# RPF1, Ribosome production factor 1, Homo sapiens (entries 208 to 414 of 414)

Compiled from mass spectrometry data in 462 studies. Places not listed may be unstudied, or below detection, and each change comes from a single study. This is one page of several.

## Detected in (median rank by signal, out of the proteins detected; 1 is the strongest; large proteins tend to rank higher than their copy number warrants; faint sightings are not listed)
- naive T cells — rank 3600 of 5400 (1 study)
- lung endothelial cells — rank 4600 of 8500 (1 study)
- hepatic stellate cells — rank 4000 of 6400 (1 study)
- CaOV3 cells — rank 3500 of 5000 (1 study)
- THP-1 macrophages — rank 3700 of 5500 (2 studies)
- kidney endothelial cells — rank 4600 of 8500 (1 study)
- NB4 cells — rank 3800 of 6000 (1 study)
- lung — rank 4900 of 9800 (2 studies, 4900 to 5000)
- hepatocytes — rank 3600 of 5100 (1 study)
- Mast97 cells — rank 4700 of 8700 (1 study)
- colon organoids — rank 4300 of 7500 (1 study)
- HFFF-TERT fibroblasts (Homo sapiens with Human betaherpesvirus 5) — rank 4400 of 7800 (1 study)
- dermal fibroblasts — rank 4400 of 7500 (2 studies, 3700 to 5000)
- leukemic stem/progenitor cells — rank 4500 of 7800 (1 study)
- KM12L4a cells — rank 3800 of 5600 (1 study)
- 1BR3-hTERT cells — rank 4400 of 7400 (1 study)
- metastatic pancreatic ductal adenocarcinoma tumor — rank 4200 of 7000 (1 study)
- Caco-2 cells (Homo sapiens with Severe acute respiratory syndrome coronavirus 2) — rank 3900 of 5900 (2 studies, 3100 to 4800)
- TIG-3 cells — rank 4200 of 6700 (1 study)
- HUVEC-CS cells — rank 3900 of 5900 (1 study)
- AML cells — rank 3900 of 6000 (3 studies, 3900 to 4100)
- colon goblet cells — rank 4200 of 6800 (1 study)
- ARPE-19 cells — rank 4700 of 8300 (1 study)
- medulloblastoma — rank 4700 of 8200 (1 study)
- H441 cells — rank 4600 of 7700 (2 studies, 4000 to 5100)
- medulloblastoma tumor — rank 4700 of 8300 (1 study)
- DU145 cells — rank 4100 of 6200 (2 studies, 4000 to 4200)
- HFFF-TERT fibroblasts (Homo sapiens with human cytomegalovirus) — rank 4000 of 5800 (1 study)
- skin organoid epidermis — rank 4400 of 7100 (1 study)
- SD-1 cells — rank 4000 of 5700 (1 study)
- OCI-AML3 cells — rank 4100 of 6000 (1 study)
- EOL-1 cells — rank 4000 of 5900 (1 study)
- CD8+ CAR-T cells — rank 4200 of 6400 (1 study)
- ML-2 cells — rank 4000 of 5800 (1 study)
- mobilized peripheral blood CD34+ cells — rank 4900 of 8300 (1 study)
- BT-20 cells — rank 4900 of 8100 (1 study)
- KM12SM cells — rank 4400 of 6700 (1 study)
- GP2d cells — rank 4300 of 6200 (1 study)
- blood outgrowth endothelial cells — rank 5000 of 8300 (1 study)
- microglia — rank 4600 of 7200 (1 study)
- liver endothelial cells — rank 5000 of 8400 (1 study)
- induced neurons — rank 4800 of 7600 (3 studies, 3500 to 5000)
- U-87 MG cells — rank 4900 of 7900 (2 studies, 4800 to 4900)
- U1 cells (Homo sapiens with Human immunodeficiency virus 1) — rank 4400 of 6400 (1 study)
- cardiac endothelial cells — rank 5000 of 8400 (1 study)
- cancer cell lines — rank 4700 of 7300 (1 study)
- LS1034 cells — rank 4900 of 7900 (1 study)
- renal proximal tubular epithelial cells — rank 4800 of 7500 (1 study)
- pancreatic neuroendocrine neoplasm — rank 4600 of 7000 (1 study)
- valve interstitial cells — rank 4900 of 7600 (1 study)
- urothelial cells — rank 4900 of 7500 (1 study)
- LNCaP AI cells — rank 4600 of 6700 (1 study)
- JJN-3 cells — rank 5200 of 8400 (1 study)
- Caco-2 cells — rank 4600 of 6800 (3 studies, 3000 to 4700)
- renal proximal tubular epithelial cells (Homo sapiens with BK polyomavirus) — rank 4900 of 7500 (1 study)
- iPSC-derived dopaminergic neurons — rank 5300 of 8800 (1 study)
- endothelial colony forming cells — rank 5200 of 8300 (1 study)
- hTERT RPE-1 cells — rank 5000 of 7800 (2 studies, 4700 to 5400)
- LM2 cells — rank 4900 of 7400 (1 study)
- iPSC-derived macrophages — rank 5400 of 9100 (1 study)
- NCI-H929 cells — rank 5300 of 8500 (1 study)
- urothelial cells (Homo sapiens with BK polyomavirus) — rank 5000 of 7500 (1 study)
- fibroblasts (Homo sapiens with Murine respirovirus) — rank 5000 of 7300 (1 study)
- HEK293 Flp-In cells — rank 5300 of 8400 (1 study)
- glioma stem cells — rank 5400 of 8500 (2 studies, 4600 to 6100)
- COR-L24 cells — rank 5500 of 8500 (1 study)
- MCF7 and T47D cells — rank 5100 of 7400 (1 study)
- BT-549 cells — rank 5200 of 7500 (1 study)
- lymphoma cell lines — rank 6100 of 9100 (1 study)
- lentoid bodies — rank 6000 of 8700 (1 study)

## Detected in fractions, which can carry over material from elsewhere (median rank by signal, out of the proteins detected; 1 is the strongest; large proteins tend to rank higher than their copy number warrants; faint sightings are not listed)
- HCT116 cells, nucleoli — rank 230 of 970 (1 study)
- H1299 cells, nuclear inclusions — rank 520 of 3300 (1 study)
- U2OS cells, chromatin — rank 520 of 3100 (1 study)
- HEK293 cells, chromatin — rank 940 of 4500 (1 study)
- HEK293 cells, Sarkosyl-soluble fraction — rank 830 of 3300 (1 study)
- engineered vascular tissue, ECM-enriched extract (guanidine) — rank 1300 of 7800 (1 study)
- RPE1 cells, chromatin — rank 1000 of 4600 (1 study)
- foreskin fibroblasts, nucleus — rank 1100 of 4500 (1 study)
- Huh7 cells, nucleus — rank 1200 of 4200 (1 study)
- IMR-90 cells, insoluble fraction — rank 1900 of 7300 (1 study)

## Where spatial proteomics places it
- nucleus — NCI-H1568 cells, NCI-H1975 cells, NCI-H2009 cells, NCI-H727 cells, Flp-In 293 cells, U2OS cells, SGBS preadipocytes, iNeurons
- nucleus, including nucleolus — HCC827 cells, MCF7 cells, NCI-H322 cells, U251 cells

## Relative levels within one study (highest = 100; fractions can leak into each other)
- RKO cells 100, induced pluripotent stem cells 88, HT-29 cells 55
- G-361 cells 100, SK-MEL-3 cells 62, SK-MEL-1 cells 51, A375 cells 51, down to SH-4 cells 40
- KYSE-270 cells 100, SU.86.86 cells 60, COR-L24 cells 20, TT cells 10
- HCT116 cells 100, HEK293T cells 52, U2OS cells 39, RPE1 cells 31
- HLE cells 100, HLF cells 90, HepG2 cells 74, HuH-6 cells 69, down to SNU-387 cells 13
- SK-MEL-147 cells 100, BLM cells 83, LPS141 cells 82, SK-MEL-2 cells 75, down to NCI-H1975 cells 31
- HLE cells 100, HLF cells 89, HepG2 cells 74, Huh-6 cells 70, down to SNU-387 cells 12
- GIN28 cells 100, GIN8 cells 67, astrocytes 64, GIN31 cells 40
- fractions of neural stem cells: nucleus 100, cytosol 28, whole 27
- fractions of HEK293T cells: SEC61b-positive ER membrane vesicles 100, microsomes 88, whole 38

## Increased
- ITM2B knockdown vs control, in migrasomes purified from human 786-O renal carcinoma cells: 1.8× (n=3)
- riboflavin-deficient vs 1 µM riboflavin medium, 96 h, in human A375 melanoma cells: 1.7× (n=5)
- CR-1-31-B (10 nM, 36 h) vs DMSO, in human A375 melanoma cells: 1.6× (n=4)
- NS1 G184R vs NS1 G184 virus (F103/M106 background), in human A549 cells: 1.9× (n=6)
- EBV infection (2 days) vs uninfected, in primary B cells isolated from human peripheral blood and cultured: 1.6× (n=3)
- alpha variant SARS-CoV-2 (7 days) vs not infected, in human Calu-3 lung adenocarcinoma cells: 1.3× (n=3)
- colon tumour vs non-tumour mucosa, in extracellular vesicles isolated from the interstitium of human colon tissue: 4× (n=10)
- cPDS vs untreated, in human HEK293T cells: 1.5× (n=5)
- MG132 vs DMSO in complete medium, in human HEK293T cells: 3.3× (n=4)
- MG132 vs DMSO in cysteine-free medium, in human HEK293T cells: 3.6× (n=4)
- MG132 (from 2 h after infection) vs no MG132, in vaccinia virus infection at 12 h, in human HFFF-TERT fibroblasts: 1.4× (n=3)
- narciclasine (24 h) vs DMSO, in human HMC3 microglial cells: 1.7× (n=3)
- 50 µM mitragynine (24 h) vs DMSO vehicle, in human HT-29 colorectal adenocarcinoma cells: 2.6× (n=5)
- MERS-CoV infection (24 h) vs mock, in human Huh7 hepatoma cells: 1.6× (n=3)
- poliovirus (4 h) vs mock, in polysomes isolated from human Huh7 cells: quantified only in Polio 4 h (n=3)
- iPSC 201B7 vs parental dermal fibroblasts, in human induced pluripotent stem cells 201B7 vs human dermal fibroblasts HDF1388 in culture: 1.9× (n=3)
- ALKAL2 with lorlatinib vs ALKAL2 alone, 24 h, in human NB1 neuroblastoma cells: 1.5× (n=2)
- doxycycline-induced CDS2 knockout vs DMSO vehicle, in human OMM2.5 uveal melanoma cells expressing Cas9 with a doxycycline-inducible CDS2 sgRNA: 1.4× (n=3)
- temozolomide for 6 days vs untreated, in human U251 glioblastoma cells under continuous temozolomide treatment: 1.5× (n=5)
- TBXT-inhibiting DARPin D4 vs control DARPin E3_5, both with IGFBP3 knockout, in human UM-Chor1 chordoma cells expressing Cas9: 1.6× (n=3)

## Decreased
- PeS-9 (4 µM, 48 h) vs DMSO vehicle, in human 22Rv1 prostate cancer cells: 1.7× (n=3)
- 22Rv1 prostate cancer cells vs benign RWPE-1 cells, both in MEM, in human 22Rv1 prostate cancer cells vs human RWPE-1 benign prostate epithelial cells: 1.6× (n=3)
- gefitinib (48 h) vs untreated, both with control siRNA, in human A431 epidermoid carcinoma cells: 1.3× (n=3)
- PR8 wild-type influenza A virus infection vs mock, in human A549 cells: 1.7× (n=6)
- PR8 virus with NS1 F103/M106 infection vs mock, in human A549 cells: 2.1× (n=6)
- PRDX6 knockdown vs control siRNA, in human A549 lung carcinoma cells: quantified only in Control (n=3)
- doxycycline-induced EWSR1-FLI1 knockdown vs untreated, in human A673 Ewing sarcoma cells with doxycycline-inducible EWSR1-FLI1 shRNA: 1.7× (n=3)
- SARS-CoV-2 infection (24 h) vs mock, in human Calu-3 cells: 1.4× (n=3)
- development group (neonates and infants) vs children and adults, in brain microvessels isolated from post-mortem human cortex: 5.2× (n=10)
- cortical organoids (IDMA medium) vs undifferentiated iPSCs, in 10-week cortical organoids differentiated from human induced pluripotent stem cells vs human induced pluripotent stem cells (UCLiOO017-A-1 line): 2.1× (n=3)
- cortical organoids (BrainPhys medium) vs undifferentiated iPSCs, in 10-week cortical organoids differentiated from human induced pluripotent stem cells vs human induced pluripotent stem cells (UCLiOO017-A-1 line): 6.2× (n=3)
- embryoid bodies vs iPSCs, in embryoid bodies differentiated from human hi12 iPSCs vs human hi12 induced pluripotent stem cells: 1.5× (n=3)
- embryoid body differentiation vs undifferentiated stem cells, in embryoid bodies differentiated from human HS980 embryonic stem cells vs human HS980 embryonic stem cells: 1.5× (n=3)
- polychromatophilic stage vs late basophilic stage, in FACS-sorted erythroid cells from in vitro differentiation of human CD34+ hematopoietic stem and progenitor cells: 1.5× (n=4)
- doxycycline-induced EWSR1-FLI1 knockdown vs untreated, in human EW-7 Ewing sarcoma cells with doxycycline-inducible EWSR1-FLI1 shRNA: 1.8× (n=3)
- 5 µM FRB44 vs untreated, in patient-derived GNS166 glioma stem cells cultured as adherent neural stem cell cultures: 1.5× (n=4)
- gefitinib-resistant HCC827/GR vs parental HCC827, in human HCC827 lung adenocarcinoma cells: 1.5× (n=3)
- Httex1 72Q-GFP vs GFP alone, in urea-soluble insoluble fraction of human HEK293 cells transfected with huntingtin exon 1 constructs: 1.6× (n=3)
- COX6B1 knockout vs wild type, in human HEK293 cells: 1.5× (n=3)
- chronic heat stress 39 °C for 4 days vs 37 °C, wild type, in human HEK293T cells: 1.6× (n=3)
- chronic heat stress 39 °C for 4 days vs 37 °C, Hsp90α knockout, in human HEK293T cells: 1.8× (n=3)
- chronic heat stress 39 °C for 4 days vs 37 °C, Hsp90β knockout, in human HEK293T cells: 1.9× (n=3)
- 14 days on 2D polystyrene vs day 0, in CD34-positive hematopoietic stem cells from mobilized peripheral blood of healthy donors, expanded in vitro: 1.8× (n=4)
- 14 days on 3D PDMS scaffolds vs day 0, in CD34-positive hematopoietic stem cells from mobilized peripheral blood of healthy donors, expanded in vitro: 2× (n=4)
- MVA infection (12 h) vs mock-infected, in human HFFF-TERT telomerase-immortalised foreskin fibroblasts: 1.9× (n=2)
- MVA infection (18 h) vs mock-infected, in human HFFF-TERT telomerase-immortalised foreskin fibroblasts: 2.6× (n=2)
- Inflachromene (5 days) vs untreated, in proliferative early-passage human IMR90 lung fibroblasts: 2.4× (n=3)
- Ngn2-induced neurons (18 days) vs hiPSCs, in human hiPSC-derived Ngn2-induced neurons vs human hiPSCs: 1.8× (n=2)
- day 2 vs day 0 of neuronal differentiation, in H9 human embryonic stem cells differentiating into induced neurons by NGN2 induction: 1.5× (n=2)
- day 4 vs day 0 of neuronal differentiation, in H9 human embryonic stem cells differentiating into induced neurons by NGN2 induction: 1.8× (n=2)
- day 6 vs day 0 of neuronal differentiation, in H9 human embryonic stem cells differentiating into induced neurons by NGN2 induction: 1.9× (n=2)
- day 8 vs day 0 of neuronal differentiation, in H9 human embryonic stem cells differentiating into induced neurons by NGN2 induction: 2× (n=2); this study has 2 more such comparisons
- day 7 of neuronal induction vs undifferentiated iPSCs, in human iPSC-derived cells carrying doxycycline-inducible NGN2, cultured feeder-free: 2.6× (n=3)
- day 14 of neuronal induction vs undifferentiated iPSCs, in human iPSC-derived cells carrying doxycycline-inducible NGN2, cultured feeder-free: 2.2× (n=3)
- day 17 of differentiation vs day 0, in human induced pluripotent stem cells differentiated into keratinocytes in culture: 2.7× (n=5)
- day 7 of neuronal differentiation vs undifferentiated iPSCs, in human KOLF2.1J iPSCs differentiated into neurons in culture: 1.8× (n=5)
- day 10 of neuronal differentiation vs undifferentiated iPSCs, in human KOLF2.1J iPSCs differentiated into neurons in culture: 4× (n=5)
- day 14 of neuronal differentiation vs undifferentiated iPSCs, in human KOLF2.1J iPSCs differentiated into neurons in culture: 3.9× (n=5)
- day 21 of neuronal differentiation vs undifferentiated iPSCs, in human KOLF2.1J iPSCs differentiated into neurons in culture: 4× (n=5)
- day 28 of neuronal differentiation vs undifferentiated iPSCs, in human KOLF2.1J iPSCs differentiated into neurons in culture: 6.5× (n=5)
- day 13 of differentiation vs day 0 iPSCs, in human Ff-I01 iPSCs differentiated into hepatocyte-like cells in 2D culture: 1.6× (n=3)
- pitavastatin (24 h) vs DMSO, in BRAF-inhibitor resistant cells, in human K029A melanoma cells: 1.3× (n=3)
- pitavastatin (24 h) vs DMSO, in LacZ-expressing cells, in chronically BRAF-inhibitor adapted human K029A melanoma cells: 1.3× (n=3)
- day 15 of differentiation vs day 0, wild type, in human LUHMES cells differentiated towards neurons in culture: quantified only in WT day 0 (n=3)
- TGF-β1 (10 days) vs untreated, in human MCF10A cells: 1.4× (n=2)
- long-term estrogen-deprived (LTED) cells in their own estrogen-free medium vs parental cells in normal medium, in human MCF7 breast cancer cells: 1.8× (n=3)
- palbociclib (7 days) vs DMSO, in serum-containing medium, in human MDA-MB-231 breast cancer cells: 1.8× (n=2)
- palbociclib (7 days) vs DMSO, serum-free medium for the last 24 h, in human MDA-MB-231 breast cancer cells: 1.6× (n=3)
- PMA vs untreated, in human MO3.13 oligodendroglial cell line: 1.6× (n=3)
- 500 nM brequinar (24 h) vs DMSO, in human PaTu-8902 pancreatic cancer cells: 1.9× (n=3)
- 5 uM brequinar (24 h) vs DMSO, in human PaTu-8902 pancreatic cancer cells: 3.7× (n=3)
- 500 nM brequinar (7 days) vs DMSO, in human PaTu-8902 pancreatic cancer cells: 2.4× (n=3)
- 5 uM brequinar (7 days) vs DMSO, in human PaTu-8902 pancreatic cancer cells: 2.9× (n=3)
- 500 nM brequinar (24 h) vs DMSO, in human PaTu-8988T pancreatic cancer cells: 1.4× (n=3)
- 5 uM brequinar (24 h) vs DMSO, in human PaTu-8988T pancreatic cancer cells: 3.7× (n=3)
- PC3 prostate cancer cells vs benign RWPE-1 cells, both in MEM, in human PC3 prostate cancer cells vs human RWPE-1 benign prostate epithelial cells: 2.2× (n=3)
- day 3 vs day 0 of neuronal induction, 2D culture, in human ReNcell neural stem cells differentiated into neurons: 1.7× (n=2)
- day 8 vs day 0 of neuronal induction, 2D culture, in human ReNcell neural stem cells differentiated into neurons: 2.3× (n=2)
- day 18 vs day 0 of neuronal induction, 2D culture, in human ReNcell neural stem cells differentiated into neurons: 2.1× (n=2)
- differentiated vs undifferentiated, wild type, in human SH-SY5Y neuroblastoma cells: 1.8× (n=3)
- 3D culture vs 2D culture, in human SK-HEP-1 hepatocellular carcinoma cells: 1.5× (n=4)
- 8 days vs 0 min of differentiation, in human pluripotent stem cells differentiating into cerebral organoids: 1.3× (n=4)
- hypoxia vs normoxia, both at pH 6.4, in human SW1222 colorectal cancer cells: 2× (n=3)
- acidic pH 6.4 vs pH 7.4, both in hypoxia, in human SW1222 colorectal cancer cells: 1.6× (n=3)
- oxaliplatin vs untreated, both with OGT knockdown, in human SW620 colorectal cancer cells: quantified only in siOGT (n=3)
- heat-inactivated MVA (12 h) vs mock-infected (12 h), in PMA-differentiated human THP-1 macrophages: 1.3× (n=2)
- DON vs untreated, in human U937 promonocytic cells: 1.8× (n=3)
- DON plus prostratin vs untreated, in human U937 promonocytic cells: 1.9× (n=3)

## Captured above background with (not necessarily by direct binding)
- SpCas9-Flag pull-down vs negative control pull-down, in anti-FLAG pull-downs from human DU145 cells: 2.4× (n=3)
- guanidine-extracted ECM-enriched fraction vs tissue lysis buffer soluble fraction, in engineered vascular tissues (fibrin-based 3D hydrogels) from primary human aortic smooth muscle cells, deglycosylated: 28× (n=7)
- UTP4-GFP pull-down vs control, in anti-GFP pull-downs from human HCT116 cells: 3.8× (n=3)
- TSR1-GFP pull-down vs untagged control, in anti-GFP pull-downs from human HCT116 cells: 2.6× (n=3)
- GTPBP4-GFP pull-down vs untagged control, in GFP-trap pull-downs from human HCT116 cells: 2.2× (n=3)
- RPN11-biotin pull-down vs untagged wild-type control, not crosslinked, in streptavidin pull-downs from human HCT116 cells: quantified only in RPN11 bait (n=2)
- APEX2-ULK1 vs APEX2 alone, both with non-targeting siRNA, in APEX2 proximity-labelling streptavidin pull-downs from human HEK293 Flp-In T-REx cells: quantified only in APEX2-ULK1, control siRNA (n=3)
- organic solvent extraction followed by Ti4+-IMAC capture vs total cell lysate, in human 293T cells: 16× (n=3)
- organic solvent extraction of cross-linked nucleic acid-protein complexes vs total cell lysate, in human 293T cells: 5× (n=3)
- CEP70 CC1-2 fragment pull-down vs RAF1 control pull-down, in anti-FLAG pull-downs from human HEK293T cells transfected with N-terminal Strep-Flag-tagged constructs: quantified only in CEP70 CC1-2 (n=6)
- TurboID::SQSTM1 pull-down vs TurboID alone, in streptavidin pull-downs of biotinylated proteins from human HEK-293T cells transduced with lentiviral constructs: 4.6× (n=4)
- His6-Max pull-down vs His6-GFP control pull-down, in His6-tagged bait pull-downs on m-IMAC columns from human MCF-7 cell lysate: 3× (n=3, technical repeats)

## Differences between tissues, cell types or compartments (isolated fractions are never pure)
- nucleus vs cytosol, resting cells, in Homo sapiens CD4+ T cells: 3× higher (n=3)
- fibroblasts vs iPSCs, in Homo sapiens: 1.4× lower (n=3)
- foreskin fibroblasts vs H9 embryonic stem cells, in Homo sapiens: 1.4× lower (n=3)
- foreskin fibroblasts vs HS980 embryonic stem cells, in Homo sapiens: 1.5× lower (n=3)
- nuclear vs cytoplasmic fraction, mock-infected, in Homo sapiens foreskin fibroblasts: quantified only in Nucleus mock (n=3)
- nuclear fraction vs cytoplasmic fraction, in Homo sapiens HEK293F cells: quantified only in nucleus input (n=4)
- microsomes vs cell lysate, in human HEK293T cells expressing cleavable epitope-tagged SEC61b: 2× higher (n=3)
- HepG2 cells vs PH5CH hepatocytes, in Homo sapiens: 2.7× higher (n=3)
- HLE cells vs PH5CH hepatocytes, in Homo sapiens: 3.7× higher (n=3)
- HT-29 cells vs iPSCs, in Homo sapiens: 1.6× lower (n=3)
- HUVECs vs iPSCs, in Homo sapiens: 2.7× lower (n=3)
- hiPS cells vs HEK293 cells, both carrying inducible KRAB-dCas9, in Homo sapiens: 1.9× lower (n=3)
- nucleus vs whole cell input, in human neural stem cells: 3.1× higher (n=4)
- nucleus vs cytosol, in human neural stem cells: 3.5× higher (n=4)
- SCC-25 cells vs HSC-6 cells, in Homo sapiens: 4.2× lower (n=3)